Title: Cricetulus griseus Sf3a1, Splicing factor 3 subunit 1

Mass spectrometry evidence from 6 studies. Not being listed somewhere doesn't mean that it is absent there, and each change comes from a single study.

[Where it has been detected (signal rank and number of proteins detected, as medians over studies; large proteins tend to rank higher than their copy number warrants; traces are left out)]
* CHO-K1GS cells; #200 of 4700 (1 study)
* CHO-K1 cells; #380 of 3000 (5 studies, 250 to 980)
* CHO cells; #270 of 1100 (1 study)

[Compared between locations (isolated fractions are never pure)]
* small extracellular vesicles vs microvesicles, late death phase, in Cricetulus griseus CHO-K1 cells: quantified only in EV late death (n=2)